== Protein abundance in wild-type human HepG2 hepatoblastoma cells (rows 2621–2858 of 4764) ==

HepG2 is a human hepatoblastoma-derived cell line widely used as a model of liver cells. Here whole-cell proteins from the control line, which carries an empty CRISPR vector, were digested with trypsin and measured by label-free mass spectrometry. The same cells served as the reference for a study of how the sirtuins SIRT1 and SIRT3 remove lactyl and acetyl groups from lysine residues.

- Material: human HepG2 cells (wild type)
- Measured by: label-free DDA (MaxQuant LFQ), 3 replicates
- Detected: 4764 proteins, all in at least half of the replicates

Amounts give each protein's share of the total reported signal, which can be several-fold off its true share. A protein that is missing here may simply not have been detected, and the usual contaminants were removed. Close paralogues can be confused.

rank	gene	accession	protein	share (ppm)	seen_in
2621	CCNK	O75909	Cyclin-K	57	3/3
2622	LCLAT1	Q6UWP7	Lysocardiolipin acyltransferase 1	57	3/3
2623	AKAP8L	Q9ULX6	A-kinase anchor protein 8-like	57	3/3
2624	PHAX	Q9H814	Phosphorylated adapter RNA export protein	57	3/3
2625	EIF2B3	Q9NR50	Translation initiation factor eIF2B subunit gamma	57	3/3
2626	PRKAB1	Q9Y478	5'-AMP-activated protein kinase subunit beta-1	57	3/3
2627	BCAR3	O75815	Breast cancer anti-estrogen resistance protein 3	57	3/3
2628	NELFCD	Q8IXH7	Negative elongation factor C/D	57	3/3
2629	NUP188	Q5SRE5	Nucleoporin NUP188	57	3/3
2630	MACROD1	Q9BQ69	ADP-ribose glycohydrolase MACROD1	57	3/3
2631	ERI1	Q8IV48	3'-5' exoribonuclease 1	57	3/3
2632	DCAF13	Q9NV06	DDB1- and CUL4-associated factor 13	57	3/3
2633	IST1	P53990	IST1 homolog	57	3/3
2634	SVIL	O95425	Supervillin	57	3/3
2635	POMP	Q9Y244	Proteasome maturation protein	57	2/3
2636	ARMC6	Q6NXE6	Armadillo repeat-containing protein 6	56	3/3
2637	DHX29	Q7Z478	ATP-dependent RNA helicase DHX29	56	3/3
2638	GBF1	Q92538	Golgi-specific brefeldin A-resistance guanine nucleotide exchange factor 1	56	3/3
2639	MSTO1	Q9BUK6	Protein misato homolog 1	56	3/3
2640	SH3PXD2B	A1X283	SH3 and PX domain-containing protein 2B	56	3/3
2641	PEPD	P12955	Xaa-Pro dipeptidase	56	3/3
2642	MARCHF5	Q9NX47	E3 ubiquitin-protein ligase MARCHF5	56	3/3
2643	LPCAT3	Q6P1A2	Lysophospholipid acyltransferase 5	56	3/3
2644	USP15	Q9Y4E8	Ubiquitin carboxyl-terminal hydrolase 15	56	3/3
2645	MRPL24	Q96A35	Large ribosomal subunit protein uL24m	56	3/3
2646	POLR2J/POLR2J3/POLR2J2	P52435	DNA-directed RNA polymerase II subunit RPB11-a	56	3/3
2647	SHTN1	A0MZ66	Shootin-1	56	3/3
2648	EPS15L1	Q9UBC2	Epidermal growth factor receptor substrate 15-like 1	56	3/3
2649	USP19	O94966	Ubiquitin carboxyl-terminal hydrolase 19	56	3/3
2650	TATDN1	Q6P1N9	Deoxyribonuclease TATDN1	56	3/3
2651	MFN1	Q8IWA4	Mitofusin-1	56	3/3
2652	GNL1	P36915	Guanine nucleotide-binding protein-like 1	56	3/3
2653	ATXN2	Q99700	Ataxin-2	56	3/3
2654	ZW10	O43264	Centromere/kinetochore protein zw10 homolog	56	3/3
2655	PPAN	Q9NQ55	Suppressor of SWI4 1 homolog	56	3/3
2656	EIF2B5	Q13144	Translation initiation factor eIF2B subunit epsilon	56	3/3
2657	LGMN	Q99538	Legumain	56	3/3
2658	ADNP	Q9H2P0	Activity-dependent neuroprotector homeobox protein	56	3/3
2659	MFSD12	Q6NUT3	Major facilitator superfamily domain-containing protein 12	56	3/3
2660	DNAJC19	Q96DA6	Mitochondrial import inner membrane translocase subunit TIM14	56	3/3
2661	CDK11B/CDK11A	P21127	Cyclin-dependent kinase 11B	55	3/3
2662	MCCC2	Q9HCC0	Methylcrotonoyl-CoA carboxylase beta chain, mitochondrial	55	3/3
2663	ATP13A1	Q9HD20	Endoplasmic reticulum transmembrane helix translocase	55	3/3
2664	AKAP1	Q92667	A-kinase anchor protein 1, mitochondrial	55	3/3
2665	YKT6	O15498	Synaptobrevin homolog YKT6	55	3/3
2666	MCAT	Q8IVS2	Malonyl-CoA-acyl carrier protein transacylase, mitochondrial	55	3/3
2667	TMEM14C	Q9P0S9	Transmembrane protein 14C	55	3/3
2668	MRPS25	P82663	Small ribosomal subunit protein mS25	55	3/3
2669	DPF2	Q92785	Zinc finger protein ubi-d4	55	3/3
2670	PEX19	P40855	Peroxisomal biogenesis factor 19	55	3/3
2671	NQO2	P16083	Ribosyldihydronicotinamide dehydrogenase [quinone]	55	3/3
2672	PRKRA	O75569	Interferon-inducible double-stranded RNA-dependent protein kinase activator A	55	3/3
2673	XPO7	Q9UIA9	Exportin-7	55	3/3
2674	CPSF1	Q10570	Cleavage and polyadenylation specificity factor subunit 1	55	3/3
2675	MRPL30	Q8TCC3	Large ribosomal subunit protein uL30m	55	3/3
2676	OSGEP	Q9NPF4	tRNA N6-adenosine threonylcarbamoyltransferase	55	3/3
2677	SLC33A1	O00400	Acetyl-coenzyme A transporter 1	55	2/3
2678	PRAF2	O60831	PRA1 family protein 2	55	2/3
2679	TKFC	Q3LXA3	Triokinase/FMN cyclase	55	3/3
2680	ASCC1	Q8N9N2	Activating signal cointegrator 1 complex subunit 1	55	3/3
2681	PPAT	Q06203	Amidophosphoribosyltransferase	55	3/3
2682	MAIP1	Q8WWC4	m-AAA protease-interacting protein 1, mitochondrial	55	3/3
2683	LIG1	P18858	DNA ligase 1	55	3/3
2684	OGA	O60502	Protein O-GlcNAcase	55	3/3
2685	NELFE	P18615	Negative elongation factor E	55	3/3
2686	MPI	P34949	Mannose-6-phosphate isomerase	55	3/3
2687	SPIN1	Q9Y657	Spindlin-1	55	3/3
2688	RIMOC1	A6NDU8	RAB7A-interacting MON1-CCZ1 complex subunit 1	54	3/3
2689	GRB2	P62993	Growth factor receptor-bound protein 2	54	3/3
2690	UBE4B	O95155	Ubiquitin conjugation factor E4 B	54	3/3
2691	MIA2	Q96PC5	Melanoma inhibitory activity protein 2	54	3/3
2692	GATAD2B	Q8WXI9	Transcriptional repressor p66-beta	54	3/3
2693	PPP1R18	Q6NYC8	Phostensin	54	3/3
2694	WASF2	Q9Y6W5	Actin-binding protein WASF2	54	3/3
2695	LIN7C	Q9NUP9	Protein lin-7 homolog C	54	3/3
2696	PAPOLA	P51003	Poly(A) polymerase alpha	54	3/3
2697	TIMM17B	O60830	Mitochondrial import inner membrane translocase subunit Tim17-B	54	3/3
2698	TXNIP	Q9H3M7	Thioredoxin-interacting protein	54	3/3
2699	TRMT1L	Q7Z2T5	tRNA (guanine(27)-N(2))-dimethyltransferase	54	3/3
2700	IGFBP7	Q16270	Insulin-like growth factor-binding protein 7	54	3/3
2701	PVR	P15151	Poliovirus receptor	54	3/3
2702	VPS52	Q8N1B4	Vacuolar protein sorting-associated protein 52 homolog	54	3/3
2703	TM9SF1	O15321	Transmembrane 9 superfamily member 1	54	3/3
2704	CPSF4	O95639	Cleavage and polyadenylation specificity factor subunit 4	54	3/3
2705	TSC22D4	Q9Y3Q8	TSC22 domain family protein 4	54	3/3
2706	CBR3	O75828	Carbonyl reductase [NADPH] 3	54	2/3
2707	SLC31A1	O15431	High affinity copper uptake protein 1	54	3/3
2708	HLTF	Q14527	Helicase-like transcription factor	54	3/3
2709	HEATR3	Q7Z4Q2	HEAT repeat-containing protein 3	54	3/3
2710	SNX4	O95219	Sorting nexin-4	54	3/3
2711	PTPN23	Q9H3S7	Tyrosine-protein phosphatase non-receptor type 23	54	3/3
2712	AKT1S1	Q96B36	Proline-rich AKT1 substrate 1	54	3/3
2713	ECHDC1	Q9NTX5	Ethylmalonyl-CoA decarboxylase	53	3/3
2714	UROD	P06132	Uroporphyrinogen decarboxylase	53	3/3
2715	ANO6	Q4KMQ2	Anoctamin-6	53	3/3
2716	NCCRP1	Q6ZVX7	F-box only protein 50	53	3/3
2717	MAN2A1	Q16706	Alpha-mannosidase 2	53	3/3
2718	GTF2H2/GTF2H2C	Q13888	General transcription factor IIH subunit 2	53	3/3
2719	BAG1	Q99933	BAG family molecular chaperone regulator 1	53	3/3
2720	SLC30A7	Q8NEW0	Zinc transporter 7	53	3/3
2721	UBE2E3	Q969T4	Ubiquitin-conjugating enzyme E2 E3	53	3/3
2722	MRPS24	Q96EL2	Small ribosomal subunit protein uS3m	53	3/3
2723	TMX3	Q96JJ7	Protein disulfide-isomerase TMX3	53	3/3
2724	DDX55	Q8NHQ9	ATP-dependent RNA helicase DDX55	53	3/3
2725	VKORC1L1	Q8N0U8	Vitamin K epoxide reductase complex subunit 1-like protein 1	53	3/3
2726	NFKB1	P19838	Nuclear factor NF-kappa-B p105 subunit	53	3/3
2727	ABCC1	P33527	Multidrug resistance-associated protein 1	53	3/3
2728	TP53BP1	Q12888	TP53-binding protein 1	53	3/3
2729	TMTC3	Q6ZXV5	Protein O-mannosyl-transferase TMTC3	53	3/3
2730	L2HGDH	Q9H9P8	L-2-hydroxyglutarate dehydrogenase, mitochondrial	53	3/3
2731	POLR1D	P0DPB6	DNA-directed RNA polymerases I and III subunit RPAC2	53	3/3
2732	FADS1	O60427	Acyl-CoA (8-3)-desaturase	53	3/3
2733	ELP2	Q6IA86	Elongator complex protein 2	53	3/3
2734	NIPSNAP3A	Q9UFN0	Protein NipSnap homolog 3A	53	3/3
2735	FLVCR1	Q9Y5Y0	Choline/ethanolamine transporter FLVCR1	53	3/3
2736	NME3	Q13232	Nucleoside diphosphate kinase 3	53	3/3
2737	ANKRD28	O15084	Serine/threonine-protein phosphatase 6 regulatory ankyrin repeat subunit A	53	3/3
2738	YY1	P25490	Transcriptional repressor protein YY1	53	3/3
2739	MOB1A/MOB1B	Q9H8S9	MOB kinase activator 1A	53	3/3
2740	FAF1	Q9UNN5	FAS-associated factor 1	53	3/3
2741	CBFB	Q13951	Core-binding factor subunit beta	53	3/3
2742	DMAC2	Q9NW81	Distal membrane-arm assembly complex protein 2	52	2/3
2743	FAHD2A/FAHD2B	Q96GK7	Oxaloacetate tautomerase FAHD2A, mitochondrial	52	3/3
2744	CKS1B	P61024	Cyclin-dependent kinases regulatory subunit 1	52	3/3
2745	BCS1L	Q9Y276	Mitochondrial chaperone BCS1	52	3/3
2746	COMMD4	Q9H0A8	COMM domain-containing protein 4	52	3/3
2747	LAMTOR3	Q9UHA4	Ragulator complex protein LAMTOR3	52	3/3
2748	PEX14	O75381	Peroxisomal membrane protein PEX14	52	3/3
2749	CEP170	Q5SW79	Centrosomal protein of 170 kDa	52	3/3
2750	NDUFS7	O75251	NADH dehydrogenase [ubiquinone] iron-sulfur protein 7, mitochondrial	52	2/3
2751	ALG1	Q9BT22	Chitobiosyldiphosphodolichol beta-mannosyltransferase	52	3/3
2752	C12orf57	Q99622	Protein C10	52	3/3
2753	STUB1	Q9UNE7	E3 ubiquitin-protein ligase CHIP	52	3/3
2754	CDS2	O95674	Phosphatidate cytidylyltransferase 2	52	3/3
2755	BROX	Q5VW32	BRO1 domain-containing protein BROX	52	3/3
2756	VWA8	A3KMH1	von Willebrand factor A domain-containing protein 8	52	3/3
2757	RAB32	Q13637	Ras-related protein Rab-32	52	3/3
2758	KIF11	P52732	Kinesin-like protein KIF11	52	3/3
2759	NAA25	Q14CX7	N-alpha-acetyltransferase 25, NatB auxiliary subunit	52	3/3
2760	NR2F6	P10588	Nuclear receptor subfamily 2 group F member 6	52	2/3
2761	MGAT2	Q10469	Alpha-1,6-mannosyl-glycoprotein 2-beta-N-acetylglucosaminyltransferase	52	3/3
2762	RPF1	Q9H9Y2	Ribosome production factor 1	52	3/3
2763	SCYL1	Q96KG9	N-terminal kinase-like protein	52	3/3
2764	TAMM41	Q96BW9	Phosphatidate cytidylyltransferase, mitochondrial	52	3/3
2765	DMD	P11532	Dystrophin	52	3/3
2766	CUL3	Q13618	Cullin-3	52	3/3
2767	RBBP5	Q15291	Retinoblastoma-binding protein 5	52	3/3
2768	CEMIP2	Q9UHN6	Cell surface hyaluronidase CEMIP2	52	3/3
2769	CNOT3	O75175	CCR4-NOT transcription complex subunit 3	52	3/3
2770	DHRS1	Q96LJ7	Dehydrogenase/reductase SDR family member 1	52	3/3
2771	MRE11	P49959	Double-strand break repair protein MRE11	52	3/3
2772	HIKESHI	Q53FT3	Protein Hikeshi	52	3/3
2773	THOC3	Q96J01	THO complex subunit 3	52	3/3
2774	ROCK2	O75116	Rho-associated protein kinase 2	51	3/3
2775	HBS1L	Q9Y450	HBS1-like protein	51	3/3
2776	GUK1	Q16774	Guanylate kinase	51	3/3
2777	SWAP70	Q9UH65	Switch-associated protein 70	51	3/3
2778	ENOPH1	Q9UHY7	Enolase-phosphatase E1	51	3/3
2779	NDUFAF7	Q7L592	Protein arginine methyltransferase NDUFAF7, mitochondrial	51	3/3
2780	SCAMP4	Q969E2	Secretory carrier-associated membrane protein 4	51	3/3
2781	DIMT1	Q9UNQ2	Dimethyladenosine transferase	51	3/3
2782	EDC3	Q96F86	Enhancer of mRNA-decapping protein 3	51	3/3
2783	MRPS15	P82914	Small ribosomal subunit protein uS15m	51	3/3
2784	DPP3	Q9NY33	Dipeptidyl peptidase 3	51	3/3
2785	FOXRED1	Q96CU9	FAD-dependent oxidoreductase domain-containing protein 1	51	3/3
2786	DAXX	Q9UER7	Death domain-associated protein 6	51	3/3
2787	NFYC	Q13952	Nuclear transcription factor Y subunit gamma	51	3/3
2788	SPDL1	Q96EA4	Protein Spindly	51	2/3
2789	TIGAR	Q9NQ88	Fructose-2,6-bisphosphatase TIGAR	51	3/3
2790	REXO4	Q9GZR2	RNA exonuclease 4	51	3/3
2791	SHC1	P29353	SHC-transforming protein 1	51	3/3
2792	RRP8	O43159	Ribosomal RNA-processing protein 8	51	3/3
2793	ABCF3	Q9NUQ8	ATP-binding cassette sub-family F member 3	51	3/3
2794	HECTD1	Q9ULT8	E3 ubiquitin-protein ligase HECTD1	51	3/3
2795	PIH1D1	Q9NWS0	PIH1 domain-containing protein 1	51	3/3
2796	ERLEC1	Q96DZ1	Endoplasmic reticulum lectin 1	51	3/3
2797	MED15	Q96RN5	Mediator of RNA polymerase II transcription subunit 15	51	3/3
2798	PDIA5	Q14554	Protein disulfide-isomerase A5	51	3/3
2799	EHMT2	Q96KQ7	Histone-lysine N-methyltransferase EHMT2	51	3/3
2800	TRABD	Q9H4I3	TraB domain-containing protein	51	3/3
2801	CCNT1	O60563	Cyclin-T1	51	3/3
2802	NUP37	Q8NFH4	Nucleoporin Nup37	51	3/3
2803	QPCTL	Q9NXS2	Glutaminyl-peptide cyclotransferase-like protein	51	3/3
2804	UBE4A	Q14139	Ubiquitin conjugation factor E4 A	51	3/3
2805	PPHLN1	Q8NEY8	Periphilin-1	50	3/3
2806	FAM107B	Q9H098	Protein FAM107B	50	3/3
2807	ERAL1	O75616	GTPase Era, mitochondrial	50	3/3
2808	SLFN5	Q08AF3	Schlafen family member 5	50	3/3
2809	TNPO2	O14787	Transportin-2	50	3/3
2810	MVK	Q03426	Mevalonate kinase	50	3/3
2811	WBP2	Q969T9	WW domain-binding protein 2	50	3/3
2812	RNF40	O75150	E3 ubiquitin-protein ligase BRE1B	50	3/3
2813	MOSPD2	Q8NHP6	Motile sperm domain-containing protein 2	50	3/3
2814	WDR4	P57081	tRNA (guanine-N(7)-)-methyltransferase non-catalytic subunit WDR4	50	3/3
2815	MTOR	P42345	Serine/threonine-protein kinase mTOR	50	3/3
2816	CTPS2	Q9NRF8	CTP synthase 2	50	3/3
2817	ARFIP1	P53367	Arfaptin-1	50	3/3
2818	FNDC3B	Q53EP0	Fibronectin type III domain-containing protein 3B	50	3/3
2819	FAHD1	Q6P587	Oxaloacetate tautomerase FAHD1, mitochondrial	50	3/3
2820	FOXK1	P85037	Forkhead box protein K1	50	3/3
2821	LUC7L	Q9NQ29	Putative RNA-binding protein Luc7-like 1	50	3/3
2822	MRPL3	P09001	Large ribosomal subunit protein uL3m	50	3/3
2823	RAP1A	P62834	Ras-related protein Rap-1A	50	3/3
2824	CDK7	P50613	Cyclin-dependent kinase 7	50	3/3
2825	CASK	O14936	Peripheral plasma membrane protein CASK	50	3/3
2826	ADPGK	Q9BRR6	ADP-dependent glucokinase	50	3/3
2827	CDC42EP4	Q9H3Q1	Cdc42 effector protein 4	50	3/3
2828	RPS6KA3	P51812	Ribosomal protein S6 kinase alpha-3	50	3/3
2829	SDHAF2	Q9NX18	Succinate dehydrogenase assembly factor 2, mitochondrial	50	3/3
2830	NDE1	Q9NXR1	Nuclear distribution protein nudE homolog 1	50	3/3
2831	DEGS1	O15121	Sphingolipid delta(4)-desaturase DES1	50	3/3
2832	MRPL14	Q6P1L8	Large ribosomal subunit protein uL14m	50	3/3
2833	MSMO1	Q15800	Methylsterol monooxygenase 1	50	2/3
2834	POGLUT3	Q7Z4H8	Protein O-glucosyltransferase 3	50	3/3
2835	CPSF2	Q9P2I0	Cleavage and polyadenylation specificity factor subunit 2	50	3/3
2836	DNAJC13	O75165	DnaJ homolog subfamily C member 13	49	3/3
2837	CENPF	P49454	Centromere protein F	49	3/3
2838	NDUFB7	P17568	NADH dehydrogenase [ubiquinone] 1 beta subcomplex subunit 7	49	3/3
2839	LY6K	Q17RY6	Lymphocyte antigen 6K	49	3/3
2840	PIK3C3	Q8NEB9	Phosphatidylinositol 3-kinase catalytic subunit type 3	49	3/3
2841	UBA6	A0AVT1	Ubiquitin-like modifier-activating enzyme 6	49	3/3
2842	DERL2	Q9GZP9	Derlin-2	49	3/3
2843	NUDCD2	Q8WVJ2	NudC domain-containing protein 2	49	3/3
2844	SEL1L	Q9UBV2	Protein sel-1 homolog 1	49	3/3
2845	RAI14	Q9P0K7	Ankycorbin	49	3/3
2846	ZNF598	Q86UK7	E3 ubiquitin-protein ligase ZNF598	49	3/3
2847	EMC8	O43402	ER membrane protein complex subunit 8	49	3/3
2848	FASTKD2	Q9NYY8	FAST kinase domain-containing protein 2, mitochondrial	49	3/3
2849	ATP6V1C1	P21283	V-type proton ATPase subunit C 1	49	3/3
2850	MMTAG2	Q9BU76	Multiple myeloma tumor-associated protein 2	49	3/3
2851	MAN1B1	Q9UKM7	Endoplasmic reticulum mannosyl-oligosaccharide 1,2-alpha-mannosidase	49	3/3
2852	SEC23IP	Q9Y6Y8	SEC23-interacting protein	49	3/3
2853	ZPR1	O75312	Zinc finger protein ZPR1	49	3/3
2854	MRPL18	Q9H0U6	Large ribosomal subunit protein uL18m	49	3/3
2855	TBC1D4	O60343	TBC1 domain family member 4	49	3/3
2856	PSME4	Q14997	Proteasome activator complex subunit 4	49	3/3
2857	PRMT3	O60678	Protein arginine N-methyltransferase 3	49	3/3
2858	NMD3	Q96D46	60S ribosomal export protein NMD3	49	3/3